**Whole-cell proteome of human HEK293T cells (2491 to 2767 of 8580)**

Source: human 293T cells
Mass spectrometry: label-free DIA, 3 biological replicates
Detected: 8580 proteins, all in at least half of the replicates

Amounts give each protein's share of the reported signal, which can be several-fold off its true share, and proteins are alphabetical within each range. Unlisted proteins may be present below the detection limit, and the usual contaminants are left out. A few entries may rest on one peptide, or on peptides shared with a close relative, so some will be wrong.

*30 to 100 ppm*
gene	protein
ABI1	Abl interactor 1
ABRAXAS2	BRISC complex subunit Abraxas 2
ABT1	Activator of basal transcription 1
ACAD11	Acyl-CoA dehydrogenase family member 11
ACAD9	Complex I assembly factor ACAD9, mitochondrial
ACTR1B	Beta-centractin
ADNP	Activity-dependent neuroprotector homeobox protein
AFDN	Afadin
AFG2A	ATPase family gene 2 protein homolog A
AKR1A1	Aldo-keto reductase family 1 member A1
ALCAM	CD166 antigen
ALDH3A2	Aldehyde dehydrogenase family 3 member A2
ANKS1A	Ankyrin repeat and SAM domain-containing protein 1A
ANTXR2	Anthrax toxin receptor 2
APPL1	DCC-interacting protein 13-alpha
AQR	RNA helicase aquarius
ARAP2	Arf-GAP with Rho-GAP domain, ANK repeat and PH domain-containing protein 2
ARAP3	Arf-GAP with Rho-GAP domain, ANK repeat and PH domain-containing protein 3
ARGLU1	Arginine and glutamate-rich protein 1
ARL2BP	ADP-ribosylation factor-like protein 2-binding protein
ASF1B	Histone chaperone ASF1B
ATP5F1E	ATP synthase F(1) complex subunit epsilon, mitochondrial
ATP6AP1	V-type proton ATPase subunit S1
ATP6V1G1	V-type proton ATPase subunit G 1
ATRAID	All-trans retinoic acid-induced differentiation factor
ATXN7L3B	Ataxin-7-like protein 3B
AURKB	Aurora kinase B
B4GAT1	Beta-1,4-glucuronyltransferase 1
BAZ1A	Bromodomain adjacent to zinc finger domain protein 1A
BIN1	Myc box-dependent-interacting protein 1
BIRC6	Dual E2 ubiquitin-conjugating enzyme/E3 ubiquitin-protein ligase BIRC6
BPNT2	Golgi-resident adenosine 3',5'-bisphosphate 3'-phosphatase
BRI3BP	BRI3-binding protein
CAST	Calpastatin
CAV2	Caveolin-2
CCDC117	Coiled-coil domain-containing protein 117
CCDC137	Coiled-coil domain-containing protein 137
CCDC59	Thyroid transcription factor 1-associated protein 26
CCNA2	Cyclin-A2
CCNT1	Cyclin-T1
CCZ1B/CCZ1	Vacuolar fusion protein CCZ1 homolog B
CD59	CD59 glycoprotein
CD99	CD99 antigen
CDC40	Pre-mRNA-processing factor 17
CHAF1A	Chromatin assembly factor 1 subunit A
CHD1L	Chromodomain-helicase-DNA-binding protein 1-like
CHMP3	Charged multivesicular body protein 3
CHP1	Calcineurin B homologous protein 1
CKS1B	Cyclin-dependent kinases regulatory subunit 1
CLP1	Polyribonucleotide 5'-hydroxyl-kinase Clp1
CLPTM1L	Lipid scramblase CLPTM1L
CNNM3	Metal transporter CNNM3
COASY	Bifunctional coenzyme A synthase
COMMD1	COMM domain-containing protein 1
COMT	Catechol O-methyltransferase
CPNE1	Copine-1
CPT2	Carnitine O-palmitoyltransferase 2, mitochondrial
CREB1	Cyclic AMP-responsive element-binding protein 1
CRTAP	Cartilage-associated protein
CSNK1E	Casein kinase I isoform epsilon
CTCF	Transcriptional repressor CTCF
DBR1	Lariat debranching enzyme
DCAF16	DDB1- and CUL4-associated factor 16
DDX51	ATP-dependent RNA helicase DDX51
DERPC	Decreased expression in renal and prostate cancer protein
DIDO1	Death-inducer obliterator 1
DMPK	Myotonin-protein kinase
DNAJB6	DnaJ homolog subfamily B member 6
DUSP3	Dual specificity protein phosphatase 3
ECI2	Enoyl-CoA delta isomerase 2
EI24	Etoposide-induced protein 2.4 homolog
EIF2B3	Translation initiation factor eIF2B subunit gamma
ERAP2	Endoplasmic reticulum aminopeptidase 2
EXOC5	Exocyst complex component 5
EYA3	Protein phosphatase EYA3
FAM98B	Protein FAM98B
FBXO6	F-box only protein 6
FKBP10	Peptidyl-prolyl cis-trans isomerase FKBP10
FKBP2	Peptidyl-prolyl cis-trans isomerase FKBP2
FKBP5	Peptidyl-prolyl cis-trans isomerase FKBP5
FLOT1	Flotillin-1
FN1	Fibronectin
G6PC3	Glucose-6-phosphatase 3
GABPA	GA-binding protein alpha chain
GADD45GIP1	Large ribosomal subunit protein mL64
GBA1	Lysosomal acid glucosylceramidase
GGH	Gamma-glutamyl hydrolase
GM2A	Ganglioside GM2 activator
GNA13	Guanine nucleotide-binding protein subunit alpha-13
GNS	N-acetylglucosamine-6-sulfatase
GOSR2	Golgi SNAP receptor complex member 2
GPX1	Glutathione peroxidase 1
GRAP2	GRB2-related adapter protein 2
GTF2B	Transcription initiation factor IIB
HEBP1	Heme-binding protein 1
HIKESHI	Protein Hikeshi
HNRNPLL	Heterogeneous nuclear ribonucleoprotein L-like
HOXB9	Homeobox protein Hox-B9
HRAS	GTPase HRas
HSBP1	Heat shock factor-binding protein 1
IREB2	Iron-responsive element-binding protein 2
IRF2BP1	Interferon regulatory factor 2-binding protein 1
IRF2BP2	Interferon regulatory factor 2-binding protein 2
IST1	IST1 homolog
ITSN1	Intersectin-1
IVNS1ABP	Influenza virus NS1A-binding protein
KANK2	KN motif and ankyrin repeat domain-containing protein 2
KCTD5	BTB/POZ domain-containing protein KCTD5
KDM1A	Lysine-specific histone demethylase 1A
KDM3B	Lysine-specific demethylase 3B
KIF2C	Kinesin-like protein KIF2C
KPNA4	Importin subunit alpha-3
LAMTOR1	Ragulator complex protein LAMTOR1
LGALS3	Galectin-3
LIG1	DNA ligase 1
LSM4	U6 snRNA-associated Sm-like protein LSm4
LSR	Lipolysis-stimulated lipoprotein receptor
LYAR	Cell growth-regulating nucleolar protein
LZIC	Protein LZIC
LZTFL1	Leucine zipper transcription factor-like protein 1
M6PR	Cation-dependent mannose-6-phosphate receptor
MAP7D1	MAP7 domain-containing protein 1
MBNL1	Muscleblind-like protein 1
METTL13	eEF1A lysine and N-terminal methyltransferase
METTL3	N(6)-adenosine-methyltransferase catalytic subunit METTL3
MGME1	Mitochondrial genome maintenance exonuclease 1
MINDY3	Ubiquitin carboxyl-terminal hydrolase MINDY-3
MINPP1	Multiple inositol polyphosphate phosphatase 1
MKRN2	E3 ubiquitin-protein ligase makorin-2
MOCS2	Molybdopterin synthase catalytic subunit
MRPL1	Large ribosomal subunit protein uL1m
MRPL10	Large ribosomal subunit protein uL10m
MRPL23	Large ribosomal subunit protein uL23m
MRPL41	Large ribosomal subunit protein mL41
MRPL55	Large ribosomal subunit protein mL55
MRPS35	Small ribosomal subunit protein mS35
MYDGF	Myeloid-derived growth factor
NAA20	N-alpha-acetyltransferase 20
NCAPG2	Condensin-2 complex subunit G2
NCBP3	Nuclear cap-binding protein subunit 3
NDRG1	Protein NDRG1
NDUFA13	NADH dehydrogenase [ubiquinone] 1 alpha subcomplex subunit 13
NDUFA5	NADH dehydrogenase [ubiquinone] 1 alpha subcomplex subunit 5
NDUFB11	NADH dehydrogenase [ubiquinone] 1 beta subcomplex subunit 11, mitochondrial
NELFB	Negative elongation factor B
NEPRO	Nucleolus and neural progenitor protein
NFYC	Nuclear transcription factor Y subunit gamma
NGDN	Neuroguidin
NIT2	Omega-amidase NIT2
NLE1	Notchless protein homolog 1
NLN	Neurolysin, mitochondrial
NLRP13	NACHT, LRR and PYD domains-containing protein 13
NME2P1	Putative nucleoside diphosphate kinase
NNMT	Nicotinamide N-methyltransferase
NOP53	Ribosome biogenesis protein NOP53
NPTN	Neuroplastin
NUCKS1	Nuclear ubiquitous casein and cyclin-dependent kinase substrate 1
NUDT1	Oxidized purine nucleoside triphosphate hydrolase
NUDT10	Diphosphoinositol polyphosphate phosphohydrolase 3-alpha
NUDT16	U8 snoRNA-decapping enzyme
NUP214	Nuclear pore complex protein Nup214
NUP37	Nucleoporin Nup37
NUP88	Nuclear pore complex protein Nup88
OVCA2	Esterase OVCA2
PARN	Poly(A)-specific ribonuclease PARN
PDE6D	Retinal rod rhodopsin-sensitive cGMP 3',5'-cyclic phosphodiesterase subunit delta
PDLIM7	PDZ and LIM domain protein 7
PFN3	Profilin-3
PICALM	Phosphatidylinositol-binding clathrin assembly protein
PLAA	Phospholipase A-2-activating protein
PM20D2	Xaa-Arg dipeptidase
POLDIP3	Polymerase delta-interacting protein 3
POP7	Ribonuclease P protein subunit p20
PPAN	Suppressor of SWI4 1 homolog
PPFIA1	Liprin-alpha-1
PPIL4	Peptidyl-prolyl cis-trans isomerase-like 4
PPP2CA	Serine/threonine-protein phosphatase 2A catalytic subunit alpha isoform
PPP2R5C	Serine/threonine-protein phosphatase 2A 56 kDa regulatory subunit gamma isoform
PPT1	Palmitoyl-protein thioesterase 1
PRAF2	PRA1 family protein 2
PRKD1	Serine/threonine-protein kinase D1
PRMT3	Protein arginine N-methyltransferase 3
PRPF38B	Pre-mRNA-splicing factor 38B
PSMD14	26S proteasome non-ATPase regulatory subunit 14
PSME2	Proteasome activator complex subunit 2
PTGS1	Prostaglandin G/H synthase 1
PTPRF	Receptor-type tyrosine-protein phosphatase F
PTRH2	Peptidyl-tRNA hydrolase 2, mitochondrial
PYROXD1	Pyridine nucleotide-disulfide oxidoreductase domain-containing protein 1
RAB3GAP2	Rab3 GTPase-activating protein non-catalytic subunit
RAB4A	Ras-related protein Rab-4A
RAB8A	Ras-related protein Rab-8A
RAC1	Ras-related C3 botulinum toxin substrate 1
RANGRF	Ran guanine nucleotide release factor
RB1CC1	RB1-inducible coiled-coil protein 1
RBX1	E3 ubiquitin-protein ligase RBX1
RELA	Transcription factor p65
RIDA	2-iminobutanoate/2-iminopropanoate deaminase
RIN1	Ras and Rab interactor 1
RIOK1	Serine/threonine-protein kinase RIO1
RIOX2	Ribosomal oxygenase 2
RNF2	E3 ubiquitin-protein ligase RING2
RPUSD1	RNA pseudouridylate synthase domain-containing protein 1
SART3	Squamous cell carcinoma antigen recognized by T-cells 3
SCAF8	SR-related and CTD-associated factor 8
SCLY	Selenocysteine lyase
SCN2A	Sodium channel protein type 2 subunit alpha
SCRN3	Secernin-3
SCYL1	N-terminal kinase-like protein
SELENBP1	Methanethiol oxidase
SERF2	Small EDRK-rich factor 2
SERINC1	Serine incorporator 1
SETD3	Actin-histidine N-methyltransferase
SH3GLB2	Endophilin-B2
SH3PXD2B	SH3 and PX domain-containing protein 2B
SHMT1	Serine hydroxymethyltransferase, cytosolic
SHOC2	Leucine-rich repeat protein SHOC-2
SLC12A2	Solute carrier family 12 member 2
SLC25A17	Peroxisomal membrane protein PMP34
SMAP	Small acidic protein
SMARCAD1	SWI/SNF-related matrix-associated actin-dependent regulator of chromatin subfamily A containing DEAD/H box 1
SMARCD2	SWI/SNF-related matrix-associated actin-dependent regulator of chromatin subfamily D member 2
SMC6	Structural maintenance of chromosomes protein 6
SNX27	Sorting nexin-27
SORT1	Sortilin
SPC24	Kinetochore protein Spc24
SPIN1	Spindlin-1
SQSTM1	Sequestosome-1
SRGAP2	SLIT-ROBO Rho GTPase-activating protein 2
ST14	Suppressor of tumorigenicity 14 protein
STEEP1	STING ER exit protein
STRN3	Striatin-3
STX4	Syntaxin-4
SUGP2	SURP and G-patch domain-containing protein 2
SUMF2	Inactive C-alpha-formylglycine-generating enzyme 2
SYNJ1	Synaptojanin-1
SYNJ2BP	Synaptojanin-2-binding protein
TACC3	Transforming acidic coiled-coil-containing protein 3
TAF9	Transcription initiation factor TFIID subunit 9
TBC1D13	TBC1 domain family member 13
TBC1D15	TBC1 domain family member 15
TBC1D2B	TBC1 domain family member 2B
THUMPD1	THUMP domain-containing protein 1
TIMELESS	Protein timeless homolog
TIMMDC1	Complex I assembly factor TIMMDC1, mitochondrial
TMA16	Translation machinery-associated protein 16
TMEM11	Transmembrane protein 11, mitochondrial
TMEM179B	Transmembrane protein 179B
TMEM9	Proton-transporting V-type ATPase complex assembly regulator TMEM9
TOE1	Target of EGR1 protein 1
TP53BP2	Apoptosis-stimulating of p53 protein 2
TPX2	Targeting protein for Xklp2
TRIP11	Thyroid receptor-interacting protein 11
TRMT1L	tRNA (guanine(27)-N(2))-dimethyltransferase
TRMT6	tRNA (adenine(58)-N(1))-methyltransferase non-catalytic subunit TRM6
TRRAP	Transformation/transcription domain-associated protein
TSG101	Tumor susceptibility gene 101 protein
TST	Thiosulfate sulfurtransferase
TTC27	Tetratricopeptide repeat protein 27
TXN2	Thioredoxin, mitochondrial
UBAP2	Ubiquitin-associated protein 2
UBE3C	Ubiquitin-protein ligase E3C
UBQLN4	Ubiquilin-4
UBXN4	UBX domain-containing protein 4
UNG	Uracil-DNA glycosylase
USP15	Ubiquitin carboxyl-terminal hydrolase 15
USP33	Ubiquitin carboxyl-terminal hydrolase 33
UTP6	U3 small nucleolar RNA-associated protein 6 homolog
VMP1	Vacuole membrane protein 1
WDR82	WD repeat-containing protein 82
WIPI2	WD repeat domain phosphoinositide-interacting protein 2
XPNPEP3	Xaa-Pro aminopeptidase 3
XPOT	Exportin-T
YKT6	Synaptobrevin homolog YKT6
ZCCHC8	Zinc finger CCHC domain-containing protein 8
ZNF280C	Zinc finger protein 280C
ZNF638	Zinc finger protein 638